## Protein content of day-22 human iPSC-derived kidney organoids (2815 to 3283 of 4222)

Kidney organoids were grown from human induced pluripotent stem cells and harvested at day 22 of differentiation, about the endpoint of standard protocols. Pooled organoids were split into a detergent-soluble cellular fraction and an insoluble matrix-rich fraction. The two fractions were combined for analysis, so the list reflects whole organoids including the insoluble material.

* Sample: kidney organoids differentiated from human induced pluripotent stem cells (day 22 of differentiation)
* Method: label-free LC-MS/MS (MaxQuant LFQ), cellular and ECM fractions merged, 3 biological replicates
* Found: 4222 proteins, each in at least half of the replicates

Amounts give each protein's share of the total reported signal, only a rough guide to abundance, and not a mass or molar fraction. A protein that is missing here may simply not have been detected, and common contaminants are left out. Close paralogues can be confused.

| gene name | protein | abundance (ppm) |
| --- | --- | --- |
| B4DNE0 | cDNA FLJ52573, highly similar to Elongation factor 1-alpha 1 | 28 |
| PAF1 | RNA polymerase II-associated factor 1 homolog | 28 |
| MMAB | Corrinoid adenosyltransferase MMAB | 28 |
| CPQ | Carboxypeptidase Q | 28 |
| DGAT1 | Diacylglycerol O-acyltransferase 1 | 28 |
| SLC25A10 | Mitochondrial dicarboxylate carrier | 28 |
| TLE1/TLE4 | Transducin-like enhancer protein 1 | 28 |
| CRIP1 | Cysteine-rich protein 1 | 28 |
| MRPS27 | Small ribosomal subunit protein mS27 | 28 |
| JAM3 | Junctional adhesion molecule C | 28 |
| MIA2 | Melanoma inhibitory activity protein 2 | 28 |
| TOR1AIP2 | Torsin-1A-interacting protein 2 | 28 |
| GULP1 | PTB domain-containing engulfment adapter protein 1 | 28 |
| CDK5 | Cyclin-dependent kinase 5 | 28 |
| NOL9 | Polynucleotide 5'-hydroxyl-kinase NOL9 | 28 |
| RNF2 | E3 ubiquitin-protein ligase RING2 | 28 |
| SLC25A22 | Mitochondrial glutamate carrier 1 | 28 |
| RAB8B | Ras-related protein Rab-8B | 28 |
| CTSL | Procathepsin L | 28 |
| P3H4 | Endoplasmic reticulum protein SC65 | 28 |
| GFM1 | Elongation factor G, mitochondrial | 28 |
| RAP1GDS1 | Rap1 GTPase-GDP dissociation stimulator 1 | 28 |
| COASY | Bifunctional coenzyme A synthase | 28 |
| RHOG | Rho-related GTP-binding protein RhoG | 28 |
| RABL6 | Rab-like protein 6 | 28 |
| TNS2 | Tensin-2 | 28 |
| NELFE | Negative elongation factor E | 28 |
| SCYL1 | N-terminal kinase-like protein | 27 |
| CNOT3 | CCR4-NOT transcription complex subunit 3 | 27 |
| CARS1 | Cysteine--tRNA ligase, cytoplasmic | 27 |
| PBXIP1 | Pre-B-cell leukemia transcription factor-interacting protein 1 | 27 |
| AGO2 | Protein argonaute-2 | 27 |
| MED23 | Mediator of RNA polymerase II transcription subunit 23 | 27 |
| XAB2 | Pre-mRNA-splicing factor SYF1 | 27 |
| HPCAL1/HPCA | Hippocalcin-like protein 1 | 27 |
| PPFIA3 | Liprin-alpha-3 | 27 |
| GMDS | GDP-mannose 4,6 dehydratase | 27 |
| PML | Protein PML | 27 |
| ARL6IP6 | ADP-ribosylation factor-like protein 6-interacting protein 6 | 27 |
| MAP3K14 | Mitogen-activated protein kinase kinase kinase 14 | 27 |
| SLC35A4 | SLC35A4 upstream open reading frame protein | 27 |
| STRN4 | Striatin-4 | 27 |
| PTPRK | Receptor-type tyrosine-protein phosphatase kappa | 27 |
| ALAD | Delta-aminolevulinic acid dehydratase | 27 |
| TOMM34 | Mitochondrial import receptor subunit TOM34 | 27 |
| LNPEP | Leucyl-cystinyl aminopeptidase | 27 |
| PCNP | PEST proteolytic signal-containing nuclear protein | 27 |
| RFC5 | Replication factor C subunit 5 | 27 |
| UACA | Uveal autoantigen with coiled-coil domains and ankyrin repeats | 27 |
| PUM3 | Pumilio homolog 3 | 27 |
| ZNF24 | Zinc finger protein 24 | 27 |
| PRPF39 | Pre-mRNA-processing factor 39 | 27 |
| MRPL1 | Large ribosomal subunit protein uL1m | 27 |
| PITRM1 | Presequence protease, mitochondrial | 27 |
| NUDT4/NUDT4B | Diphosphoinositol polyphosphate phosphohydrolase 2 | 27 |
| MRPL28 | Large ribosomal subunit protein bL28m | 27 |
| MRPS34 | Small ribosomal subunit protein mS34 | 27 |
| NSD3 | Histone-lysine N-methyltransferase NSD3 | 27 |
| TRMT10C | tRNA methyltransferase 10 homolog C | 27 |
| TIMM13 | Mitochondrial import inner membrane translocase subunit Tim13 | 27 |
| ARHGEF16 | Rho guanine nucleotide exchange factor 16 | 27 |
| PELO | Protein pelota homolog | 27 |
| VPS25 | Vacuolar protein-sorting-associated protein 25 | 27 |
| YLPM1 | YLP motif-containing protein 1 | 27 |
| EMC3 | ER membrane protein complex subunit 3 | 27 |
| TRIP12 | E3 ubiquitin-protein ligase TRIP12 | 27 |
| SLC44A1 | Choline transporter-like protein 1 | 27 |
| KPNA2 | Importin subunit alpha-1 | 27 |
| CIZ1 | Cip1-interacting zinc finger protein | 27 |
| POLD2 | DNA polymerase delta subunit 2 | 27 |
| NQO2 | Ribosyldihydronicotinamide dehydrogenase [quinone] | 26 |
| VPS28 | Vacuolar protein sorting-associated protein 28 homolog | 26 |
| CYP51A1 | Lanosterol 14-alpha demethylase | 26 |
| FAM98A | Protein FAM98A | 26 |
| ZFPL1 | Zinc finger protein-like 1 | 26 |
| EIF2B2 | Translation initiation factor eIF2B subunit beta | 26 |
| CHMP1A | Charged multivesicular body protein 1a | 26 |
| TTC38 | Tetratricopeptide repeat protein 38 | 26 |
| NCK2 | Cytoplasmic protein NCK2 | 26 |
| RPF1 | Ribosome production factor 1 | 26 |
| MRPL47 | Large ribosomal subunit protein uL29m | 26 |
| ROBO1 | Roundabout homolog 1 | 26 |
| HSPBP1 | Hsp70-binding protein 1 | 26 |
| LPCAT1 | Lysophosphatidylcholine acyltransferase 1 | 26 |
| GOLM2 | Protein GOLM2 | 26 |
| GATAD2B | Transcriptional repressor p66-beta | 26 |
| ARRB1 | Beta-arrestin-1 | 26 |
| OS9 | Protein OS-9 | 26 |
| SRP19 | Signal recognition particle 19 kDa protein | 26 |
| SLC25A12 | Electrogenic aspartate/glutamate antiporter SLC25A12, mitochondrial | 26 |
| UBE3A | Ubiquitin-protein ligase E3A | 26 |
| ACOX1 | Peroxisomal acyl-coenzyme A oxidase 1 | 26 |
| RBM28 | RNA-binding protein 28 | 26 |
| UTP4 | U3 small nucleolar RNA-associated protein 4 homolog | 26 |
| OAT | Ornithine aminotransferase, mitochondrial | 26 |
| TBC1D5 | TBC1 domain family member 5 | 26 |
| DRG2 | Developmentally-regulated GTP-binding protein 2 | 26 |
| C8orf82 | UPF0598 protein C8orf82 | 26 |
| DDX41 | Probable ATP-dependent RNA helicase DDX41 | 26 |
| AGPAT1 | 1-acyl-sn-glycerol-3-phosphate acyltransferase alpha | 26 |
| NARS2 | Asparaginyl-tRNA synthetase | 26 |
| MYO1E | Unconventional myosin-Ie | 26 |
| BRD2 | Bromodomain-containing protein 2 | 26 |
| GADD45GIP1 | Large ribosomal subunit protein mL64 | 26 |
| GALNS | N-acetylgalactosamine-6-sulfatase | 26 |
| VRK3 | Serine/threonine-protein kinase VRK3 | 26 |
| EIF2B5 | Translation initiation factor eIF2B subunit epsilon | 26 |
| RSRC2 | Arginine/serine-rich coiled-coil protein 2 | 26 |
| TMEM41B | Transmembrane protein 41B | 26 |
| ASH2L | Set1/Ash2 histone methyltransferase complex subunit ASH2 | 26 |
| PPP4R3A | Serine/threonine-protein phosphatase 4 regulatory subunit 3A | 26 |
| NOS1AP | Carboxyl-terminal PDZ ligand of neuronal nitric oxide synthase protein | 26 |
| BCL7C | B-cell CLL/lymphoma 7 protein family member C | 25 |
| DDX47 | Probable ATP-dependent RNA helicase DDX47 | 25 |
| TRIM2 | Tripartite motif-containing protein 2 | 25 |
| NOC4L | Nucleolar complex protein 4 homolog | 25 |
| KDM3B | Lysine-specific demethylase 3B | 25 |
| DHX57 | Putative ATP-dependent RNA helicase DHX57 | 25 |
| ICMT | Protein-S-isoprenylcysteine O-methyltransferase | 25 |
| ALG9 | Alpha-1,2-mannosyltransferase ALG9 | 25 |
| POFUT2 | GDP-fucose protein O-fucosyltransferase 2 | 25 |
| BAZ2A | Bromodomain adjacent to zinc finger domain protein 2A | 25 |
| EPB41L1 | Band 4.1-like protein 1 | 25 |
| MRPS18B | Small ribosomal subunit protein mS40 | 25 |
| SDF2 | Stromal cell-derived factor 2 | 25 |
| HS1BP3 | HCLS1-binding protein 3 | 25 |
| PRSS23 | Serine protease 23 | 25 |
| RRM2 | Ribonucleoside-diphosphate reductase subunit M2 | 25 |
| FZD2 | Frizzled-2 | 25 |
| ARAP1 | Arf-GAP with Rho-GAP domain, ANK repeat and PH domain-containing protein 1 | 25 |
| SNTB2 | Beta-2-syntrophin | 25 |
| AKT1 | RAC-alpha serine/threonine-protein kinase | 25 |
| MRPL3 | Large ribosomal subunit protein uL3m | 25 |
| GPAA1 | GPI-anchor transamidase component GPAA1 | 25 |
| PPWD1 | Peptidylprolyl isomerase domain and WD repeat-containing protein 1 | 25 |
| ETFDH | Electron transfer flavoprotein-ubiquinone oxidoreductase, mitochondrial | 25 |
| FN3K | Fructosamine-3-kinase | 25 |
| CSNK1A1 | Casein kinase I isoform alpha | 25 |
| CHST14 | Carbohydrate sulfotransferase 14 | 25 |
| THOC1 | THO complex subunit 1 | 25 |
| DPY19L1 | Protein C-mannosyl-transferase DPY19L1 | 25 |
| IFIT5 | Interferon-induced protein with tetratricopeptide repeats 5 | 25 |
| EHMT2 | Histone-lysine N-methyltransferase EHMT2 | 25 |
| HRC | Sarcoplasmic reticulum histidine-rich calcium-binding protein | 25 |
| EPHB2 | Ephrin type-B receptor 2 | 25 |
| PGP | Glycerol-3-phosphate phosphatase | 25 |
| THOP1 | Thimet oligopeptidase | 25 |
| EXOC7 | Exocyst complex component 7 | 25 |
| NUP58 | Nucleoporin p58/p45 | 25 |
| TRIM25 | E3 ubiquitin/ISG15 ligase TRIM25 | 25 |
| BCL2L13 | Bcl-2-like protein 13 | 25 |
| SMC4 | Structural maintenance of chromosomes protein 4 | 25 |
| ODR4 | Protein odr-4 homolog | 25 |
| UBXN7 | UBX domain-containing protein 7 | 25 |
| NHLRC3 | NHL repeat-containing protein 3 | 25 |
| FAM136A | Protein FAM136A | 25 |
| NOLC1 | Nucleolar and coiled-body phosphoprotein 1 | 25 |
| ODF2 | Outer dense fiber protein 2 | 25 |
| INTS3 | Integrator complex subunit 3 | 25 |
| RABL3 | Rab-like protein 3 | 25 |
| WFS1 | Wolframin | 25 |
| SLC12A7 | Solute carrier family 12 member 7 | 25 |
| WDR26 | WD repeat-containing protein 26 | 25 |
| G3BP2 | Ras GTPase-activating protein-binding protein 2 | 25 |
| EIF2C3 | Protein argonaute-3 | 24 |
| RPTOR | Regulatory-associated protein of mTOR | 24 |
| B4DM08 | Cytochrome c oxidase assembly factor 6 homolog | 24 |
| UBQLN4 | Ubiquilin-4 | 24 |
| CEP57 | Centrosomal protein of 57 kDa | 24 |
| MLLT1 | Protein ENL | 24 |
| S100A10 | Protein S100-A10 | 24 |
| EXOSC10 | Exosome complex component 10 | 24 |
| PCIF1 | mRNA (2'-O-methyladenosine-N(6)-)-methyltransferase | 24 |
| HS2ST1 | Heparan sulfate 2-O-sulfotransferase 1 | 24 |
| EXOSC9 | Exosome complex component RRP45 | 24 |
| RASA1 | Ras GTPase-activating protein 1 | 24 |
| SPRYD4 | SPRY domain-containing protein 4 | 24 |
| CACHD1 | VWFA and cache domain-containing protein 1 | 24 |
| ARL2 | ADP-ribosylation factor-like protein 2 | 24 |
| RTF1 | RNA polymerase-associated protein RTF1 homolog | 24 |
| GTF3C5 | General transcription factor 3C polypeptide 5 | 24 |
| TMEM41A | Transmembrane protein 41A | 24 |
| TOR1A | Torsin-1A | 24 |
| SRPRA | Signal recognition particle receptor subunit alpha | 24 |
| WDR91 | WD repeat-containing protein 91 | 24 |
| STK3/STK4 | Serine/threonine-protein kinase 3 | 24 |
| ACSL1 | Long-chain-fatty-acid--CoA ligase 1 | 24 |
| VRK1 | Serine/threonine-protein kinase VRK1 | 24 |
| VPS33B | Vacuolar protein sorting-associated protein 33B | 24 |
| MRPL21 | Large ribosomal subunit protein bL21m | 24 |
| GTF3C1 | General transcription factor 3C polypeptide 1 | 24 |
| SELENOT | Thioredoxin reductase-like selenoprotein T | 24 |
| FSTL1 | Follistatin-related protein 1 | 24 |
| DIDO1 | Death-inducer obliterator 1 | 24 |
| GCS1 | Mannosyl-oligosaccharide glucosidase | 24 |
| RPS19BP1 | Active regulator of SIRT1 | 24 |
| TMEM30A | Cell cycle control protein 50A | 24 |
| KIF23 | Kinesin-like protein KIF23 | 24 |
| CNOT2 | CCR4-NOT transcription complex subunit 2 | 24 |
| WASHC4 | WASH complex subunit 4 | 24 |
| PSPH | Phosphoserine phosphatase | 24 |
| RAB3GAP2 | Rab3 GTPase-activating protein non-catalytic subunit | 24 |
| NUP188 | Nucleoporin NUP188 | 24 |
| IDI1 | Isopentenyl-diphosphate Delta-isomerase 1 | 24 |
| PPIL4 | Peptidyl-prolyl cis-trans isomerase-like 4 | 24 |
| MRPS24 | Small ribosomal subunit protein uS3m | 24 |
| TMEM70 | Transmembrane protein 70, mitochondrial | 24 |
| ACAD8 | Isobutyryl-CoA dehydrogenase, mitochondrial | 24 |
| ARHGAP28 | Rho GTPase-activating protein 28 | 24 |
| EXOC3 | Exocyst complex component 3 | 24 |
| MRPL58 | Large ribosomal subunit protein mL62 | 24 |
| AP3S1 | AP-3 complex subunit sigma-1 | 24 |
| EPS15 | Epidermal growth factor receptor substrate 15 | 24 |
| DUSP12 | Dual specificity protein phosphatase 12 | 24 |
| ANXA3 | Annexin A3 | 24 |
| EFEMP2 | EGF-containing fibulin-like extracellular matrix protein 2 | 24 |
| GPC1 | Glypican-1 | 24 |
| RWDD1 | RWD domain-containing protein 1 | 24 |
| GNPNAT1 | Glucosamine 6-phosphate N-acetyltransferase | 24 |
| B3GLCT | Beta-1,3-glucosyltransferase | 23 |
| RAB3D | Ras-related protein Rab-3D | 23 |
| VPS11 | Vacuolar protein sorting-associated protein 11 homolog | 23 |
| FHL3 | Four and a half LIM domains protein 3 | 23 |
| NFU1 | NFU1 iron-sulfur cluster scaffold homolog, mitochondrial | 23 |
| SEC16A | Protein transport protein Sec16A | 23 |
| PCM1 | Pericentriolar material 1 protein | 23 |
| ACOT9 | Acyl-coenzyme A thioesterase 9, mitochondrial | 23 |
| TRIM33 | E3 ubiquitin-protein ligase TRIM33 | 23 |
| GBF1 | Golgi-specific brefeldin A-resistance guanine nucleotide exchange factor 1 | 23 |
| PPAT | Amidophosphoribosyltransferase | 23 |
| VEZF1 | Vascular endothelial zinc finger 1 | 23 |
| STON1 | Stonin-1 | 23 |
| AKAP8L | A-kinase anchor protein 8-like | 23 |
| SAMHD1 | Deoxynucleoside triphosphate triphosphohydrolase SAMHD1 | 23 |
| MAP1LC3A | Microtubule-associated protein 1 light chain 3 alpha | 23 |
| PDLIM4 | PDZ and LIM domain protein 4 | 23 |
| NT5C2 | Cytosolic purine 5'-nucleotidase | 23 |
| RAB22A | Ras-related protein Rab-22A | 23 |
| ATP2C1 | Calcium-transporting ATPase type 2C member 1 | 23 |
| SIGMAR1 | Sigma non-opioid intracellular receptor 1 | 23 |
| LARS2 | Leucine--tRNA ligase, mitochondrial | 23 |
| SEC24A | Protein transport protein Sec24A | 23 |
| A4UCS7 | Protein SEC13 homolog | 23 |
| MAN1B1 | Endoplasmic reticulum mannosyl-oligosaccharide 1,2-alpha-mannosidase | 23 |
| ANXA13 | Annexin A13 | 23 |
| DYNLT1 | Dynein light chain Tctex-type 1 | 23 |
| IDE | Insulin-degrading enzyme | 23 |
| MRPS16 | Small ribosomal subunit protein bS16m | 23 |
| DHX38 | Pre-mRNA-splicing factor ATP-dependent RNA helicase PRP16 | 23 |
| VPS4A | Vacuolar protein sorting-associated protein 4A | 23 |
| LRRFIP2 | Leucine-rich repeat flightless-interacting protein 2 | 23 |
| SUOX | Sulfite oxidase, mitochondrial | 23 |
| FOXK1 | Forkhead box protein K1 | 23 |
| LMF2 | Lipase maturation factor 2 | 23 |
| MEPCE | 7SK snRNA methylphosphate capping enzyme | 23 |
| RRP15 | RRP15-like protein | 23 |
| NEK7 | Serine/threonine-protein kinase Nek7 | 23 |
| ABHD16A | Phosphatidylserine lipase ABHD16A | 23 |
| EFHD2 | EF-hand domain-containing protein D2 | 23 |
| SUMO1P1/SUMO1 | Small ubiquitin-related modifier 5 | 23 |
| VPS26C | Vacuolar protein sorting-associated protein 26C | 23 |
| TCF25 | Ribosome quality control complex subunit TCF25 | 23 |
| TIGAR | Fructose-2,6-bisphosphatase TIGAR | 23 |
| MAPRE2 | Microtubule-associated protein RP/EB family member 2 | 23 |
| TBC1D15 | TBC1 domain family member 15 | 23 |
| CENPB | Major centromere autoantigen B | 23 |
| MRPL17 | Large ribosomal subunit protein bL17m | 23 |
| PPAN | Suppressor of SWI4 1 homolog | 23 |
| SCO1 | Protein SCO1 homolog, mitochondrial | 23 |
| ATPAF2 | ATP synthase mitochondrial F1 complex assembly factor 2 | 23 |
| FAM171A2 | Protein FAM171A2 | 23 |
| ATG5 | Autophagy protein 5 | 23 |
| SH3PXD2B | SH3 and PX domain-containing protein 2B | 23 |
| PPP1R10 | Serine/threonine-protein phosphatase 1 regulatory subunit 10 | 23 |
| CDC73 | Parafibromin | 23 |
| PNPLA6 | Patatin-like phospholipase domain-containing protein 6 | 23 |
| SVIL | Supervillin | 23 |
| DCTN4 | Dynactin subunit 4 | 23 |
| GOLGA5 | Golgin subfamily A member 5 | 23 |
| SNX18 | Sorting nexin-18 | 23 |
| RFC2 | Replication factor C subunit 2 | 23 |
| TMEM106B | Transmembrane protein 106B | 23 |
| XPO5 | Exportin-5 | 23 |
| MYL1 | Myosin light chain 1/3, skeletal muscle isoform | 23 |
| RCOR1 | REST corepressor 1 | 23 |
| KYAT1 | Kynurenine--oxoglutarate transaminase 1 | 23 |
| MAIP1 | m-AAA protease-interacting protein 1, mitochondrial | 23 |
| ELP1 | Elongator complex protein 1 | 23 |
| TMED3 | Transmembrane emp24 domain-containing protein 3 | 23 |
| SLC12A2 | Solute carrier family 12 member 2 | 23 |
| EXOSC2 | Exosome complex component RRP4 | 23 |
| CD2BP2 | CD2 antigen cytoplasmic tail-binding protein 2 | 23 |
| TPMT | Thiopurine S-methyltransferase | 23 |
| EXOC1 | Exocyst complex component 1 | 23 |
| SHTN1 | Shootin-1 | 23 |
| HNF4A | Hepatocyte nuclear factor 4-alpha | 23 |
| NAT10 | RNA cytidine acetyltransferase | 22 |
| PPP1R11 | E3 ubiquitin-protein ligase PPP1R11 | 22 |
| PPFIA1/PPFIA2/PPFIA4 | Liprin-alpha-1 | 22 |
| AAMP | Angio-associated migratory cell protein | 22 |
| CEP192 | Centrosomal protein of 192 kDa | 22 |
| TPRKB | EKC/KEOPS complex subunit TPRKB | 22 |
| NHEJ1 | Non-homologous end-joining factor 1 | 22 |
| MAP4K4 | Mitogen-activated protein kinase kinase kinase kinase 4 | 22 |
| MAD1L1 | Mitotic spindle assembly checkpoint protein MAD1 | 22 |
| NAGLU | Alpha-N-acetylglucosaminidase | 22 |
| ARHGEF10L | Rho guanine nucleotide exchange factor 10-like protein | 22 |
| WASH | Actin nucleation promoting factor | 22 |
| GLRX5 | Glutaredoxin-related protein 5, mitochondrial | 22 |
| OSBPL8 | Oxysterol-binding protein-related protein 8 | 22 |
| USP47 | Ubiquitin carboxyl-terminal hydrolase 47 | 22 |
| DOCK11 | Dedicator of cytokinesis protein 11 | 22 |
| UTP3 | Something about silencing protein 10 | 22 |
| PPID | Peptidyl-prolyl cis-trans isomerase D | 22 |
| RBFOX2 | RNA binding protein fox-1 homolog 2 | 22 |
| SMS | Spermine synthase | 22 |
| BCAS3 | BCAS3 microtubule associated cell migration factor | 22 |
| DDX56 | Probable ATP-dependent RNA helicase DDX56 | 22 |
| TUSC3 | Dolichyl-diphosphooligosaccharide--protein glycosyltransferase subunit TUSC3 | 22 |
| SPAG9 | C-Jun-amino-terminal kinase-interacting protein 4 | 22 |
| ARID2 | AT-rich interactive domain-containing protein 2 | 22 |
| ANKRD28 | Serine/threonine-protein phosphatase 6 regulatory ankyrin repeat subunit A | 22 |
| DCTPP1 | dCTP pyrophosphatase 1 | 22 |
| TMX2 | Thioredoxin-related transmembrane protein 2 | 22 |
| UBE2H | Ubiquitin-conjugating enzyme E2 H | 22 |
| KIAA1210 | Acrosomal protein KIAA1210 | 22 |
| NBAS | NBAS subunit of NRZ tethering complex | 22 |
| CEBPZ | CCAAT/enhancer-binding protein zeta | 22 |
| EML1 | Echinoderm microtubule-associated protein-like 1 | 22 |
| STAU2 | Double-stranded RNA-binding protein Staufen homolog 2 | 22 |
| TMEM214 | Transmembrane protein 214 | 22 |
| GABPA | GA-binding protein alpha chain | 22 |
| COLEC12 | Collectin-12 | 22 |
| SP1 | Transcription factor Sp1 | 22 |
| ACOT7 | Cytosolic acyl coenzyme A thioester hydrolase | 22 |
| HLA-C | HLA class I histocompatibility antigen, C alpha chain | 22 |
| EXOSC5 | Exosome complex component RRP46 | 22 |
| CWC27 | Spliceosome-associated protein CWC27 homolog | 22 |
| TMEM209 | Transmembrane protein 209 | 22 |
| GTF2B | Transcription initiation factor IIB | 22 |
| ZPR1 | Zinc finger protein ZPR1 | 22 |
| CCNK | Cyclin-K | 22 |
| CLCC1 | Chloride channel CLIC-like protein 1 | 22 |
| NUDCD1 | NudC domain-containing protein 1 | 22 |
| RNF20 | E3 ubiquitin-protein ligase BRE1A | 22 |
| PPP6R2 | Serine/threonine-protein phosphatase 6 regulatory subunit 2 | 22 |
| MRPS11 | Small ribosomal subunit protein uS11m | 22 |
| DNAJC19 | Mitochondrial import inner membrane translocase subunit TIM14 | 22 |
| OGN | Mimecan | 22 |
| PCOLCE | Procollagen C-endopeptidase enhancer 1 | 22 |
| IRGQ | Immunity-related GTPase family Q protein | 22 |
| KDM2B | Lysine-specific demethylase 2B | 22 |
| TOMM20 | Mitochondrial import receptor subunit TOM20 homolog | 22 |
| EXOSC4 | Exosome complex component RRP41 | 22 |
| DTNA | Dystrobrevin alpha | 22 |
| DHX36 | ATP-dependent DNA/RNA helicase DHX36 | 22 |
| TRRAP | Transformation/transcription domain-associated protein | 22 |
| VASP | Vasodilator-stimulated phosphoprotein | 22 |
| RCC1L | RCC1-like G exchanging factor-like protein | 22 |
| LIG1 | DNA ligase 1 | 22 |
| LGALS8 | Galectin-8 | 21 |
| SH3GLB1 | Endophilin-B1 | 21 |
| CCDC93 | Coiled-coil domain-containing protein 93 | 21 |
| THOC3 | THO complex subunit 3 | 21 |
| PPP2R5C | Serine/threonine-protein phosphatase 2A 56 kDa regulatory subunit gamma isoform | 21 |
| UQCC1 | Ubiquinol-cytochrome c reductase complex assembly factor 1 | 21 |
| NOL4L | Nucleolar protein 4-like | 21 |
| PGM5 | Phosphoglucomutase-like protein 5 | 21 |
| RAB24 | Ras-related protein Rab-24 | 21 |
| SH3BGRL2 | SH3 domain-binding glutamic acid-rich-like protein 2 | 21 |
| WIZ | Protein Wiz | 21 |
| BROX | BRO1 domain-containing protein BROX | 21 |
| S100A16 | Protein S100-A16 | 21 |
| RBM34 | RNA-binding protein 34 | 21 |
| NUBP2 | Cytosolic Fe-S cluster assembly factor NUBP2 | 21 |
| BNIP3L | BCL2/adenovirus E1B 19 kDa protein-interacting protein 3-like | 21 |
| NDUFA7 | NADH dehydrogenase [ubiquinone] 1 alpha subcomplex subunit 7 | 21 |
| CYGB | Cytoglobin | 21 |
| SDR39U1 | Epimerase family protein SDR39U1 | 21 |
| BCL2L1 | Bcl-2-like protein 1 | 21 |
| NMNAT1 | Nicotinamide/nicotinic acid mononucleotide adenylyltransferase 1 | 21 |
| CPSF4 | Cleavage and polyadenylation specificity factor subunit 4 | 21 |
| INPPL1 | Phosphatidylinositol 3,4,5-trisphosphate 5-phosphatase 2 | 21 |
| PTPRA | Receptor-type tyrosine-protein phosphatase alpha | 21 |
| PDK3 | [Pyruvate dehydrogenase (acetyl-transferring)] kinase isozyme 3, mitochondrial | 21 |
| EXOC2 | Exocyst complex component 2 | 21 |
| MRPL53 | Large ribosomal subunit protein mL53 | 21 |
| RBM27 | RNA-binding protein 27 | 21 |
| ANO6 | Anoctamin-6 | 21 |
| GTF3C2 | General transcription factor 3C polypeptide 2 | 21 |
| RBM33 | RNA-binding protein 33 | 21 |
| HBS1L | HBS1-like protein | 21 |
| ACSF3 | Malonate--CoA ligase ACSF3, mitochondrial | 21 |
| BMI1 | Polycomb complex protein BMI-1 | 21 |
| DCAF13 | DDB1- and CUL4-associated factor 13 | 21 |
| FXN | Frataxin, mitochondrial | 21 |
| APIP | Methylthioribulose-1-phosphate dehydratase | 21 |
| COMMD9 | COMM domain-containing protein 9 | 21 |
| PGGHG | Protein-glucosylgalactosylhydroxylysine glucosidase | 21 |
| SNIP1 | Smad nuclear-interacting protein 1 | 21 |
| AKT2 | RAC-beta serine/threonine-protein kinase | 21 |
| PHKB | Phosphorylase b kinase regulatory subunit beta | 21 |
| SCPEP1 | Retinoid-inducible serine carboxypeptidase | 21 |
| MRPS6 | Small ribosomal subunit protein bS6m | 21 |
| MCAT | Malonyl-CoA-acyl carrier protein transacylase, mitochondrial | 21 |
| BRD7 | Bromodomain-containing protein 7 | 21 |
| ROCK2 | Rho-associated protein kinase 2 | 21 |
| RPE | Ribulose-phosphate 3-epimerase | 21 |
| WDR45B | WD repeat domain phosphoinositide-interacting protein 3 | 21 |
| SLC7A5/SLC7A7 | Large neutral amino acids transporter small subunit 1 | 21 |
| COX5A | Cytochrome c oxidase subunit 5A, mitochondrial | 21 |
| DTD1 | D-aminoacyl-tRNA deacylase 1 | 21 |
| PYCR3 | Pyrroline-5-carboxylate reductase 3 | 21 |
| CRYZL1 | Quinone oxidoreductase-like protein 1 | 21 |
| THOC5 | THO complex subunit 5 | 21 |
| LEO1 | RNA polymerase-associated protein LEO1 | 21 |
| ABHD12 | Lysophosphatidylserine lipase ABHD12 | 21 |
| SUDS3 | Sin3 histone deacetylase corepressor complex component SDS3 | 21 |
| CDKN2AIP | CDKN2A-interacting protein | 21 |
| DCTN5 | Dynactin subunit 5 | 21 |
| NIP7 | 60S ribosome subunit biogenesis protein NIP7 homolog | 21 |
| TAB1 | TGF-beta-activated kinase 1 and MAP3K7-binding protein 1 | 21 |
| ZNF512B | Zinc finger protein 512B | 21 |
| HTRA2 | Serine protease HTRA2, mitochondrial | 20 |
| TNC | Tenascin | 20 |
| SSBP3/SSBP2 | Single-stranded DNA-binding protein 3 | 20 |
| PANK4 | 4'-phosphopantetheine phosphatase | 20 |
| MRPS25 | Small ribosomal subunit protein mS25 | 20 |
| MAP7 | Ensconsin | 20 |
| CBFB | Core-binding factor subunit beta | 20 |
| SMYD5 | Protein-lysine N-trimethyltransferase SMYD5 | 20 |
| ARIH1 | E3 ubiquitin-protein ligase ARIH1 | 20 |
| DHRS3 | Short-chain dehydrogenase/reductase 3 | 20 |
| DIMT1 | Dimethyladenosine transferase | 20 |
| RPAP3 | RNA polymerase II-associated protein 3 | 20 |
| PPCS | Phosphopantothenate--cysteine ligase | 20 |
| LRRC4B | Leucine-rich repeat-containing protein 4B | 20 |
| BCL2 | Apoptosis regulator Bcl-2 | 20 |
| RHOB | Rho-related GTP-binding protein RhoB | 20 |
| STX18 | Syntaxin-18 | 20 |
| STX16 | Syntaxin-16 | 20 |
| APLP2 | Amyloid beta precursor like protein 2 | 20 |
| SCUBE3 | Signal peptide, CUB and EGF-like domain-containing protein 3 | 20 |
| MKRN2 | E3 ubiquitin-protein ligase makorin-2 | 20 |
| LNPK | Endoplasmic reticulum junction formation protein lunapark | 20 |
| UTP14A | U3 small nucleolar RNA-associated protein 14 homolog A | 20 |
| PYCR2 | Pyrroline-5-carboxylate reductase 2 | 20 |
| ZCCHC8 | Zinc finger CCHC domain-containing protein 8 | 20 |
| DNAJB6 | DnaJ homolog subfamily B member 6 | 20 |
| IWS1 | Protein IWS1 homolog | 20 |
| MTA3 | Metastasis-associated protein MTA3 | 20 |
| ARHGEF2 | Rho guanine nucleotide exchange factor 2 | 20 |
| UNC45A | Protein unc-45 homolog A | 20 |
| ARPIN | Arpin | 20 |
| CADM4 | Cell adhesion molecule 4 | 20 |
| NEO1 | Neogenin | 20 |
| UHRF1 | E3 ubiquitin-protein ligase UHRF1 | 20 |
| ATG3 | Ubiquitin-like-conjugating enzyme ATG3 | 20 |
| ALG8 | Dolichyl pyrophosphate Glc1Man9GlcNAc2 alpha-1,3-glucosyltransferase | 20 |
| DBR1 | Lariat debranching enzyme | 20 |
| RABEP1 | Rab GTPase-binding effector protein 1 | 20 |
| LDAH | Lipid droplet-associated hydrolase | 20 |
| CTR9 | RNA polymerase-associated protein CTR9 homolog | 20 |
| SMARCD3 | SWI/SNF-related matrix-associated actin-dependent regulator of chromatin subfamily D member 3 | 20 |
| ACYP1 | Acylphosphatase-1 | 20 |
| VTI1B | Vesicle transport through interaction with t-SNAREs homolog 1B | 20 |
| SMC2 | Structural maintenance of chromosomes protein 2 | 20 |
| MRPS9 | Small ribosomal subunit protein uS9m | 20 |
| WAC | WW domain-containing adapter protein with coiled-coil | 20 |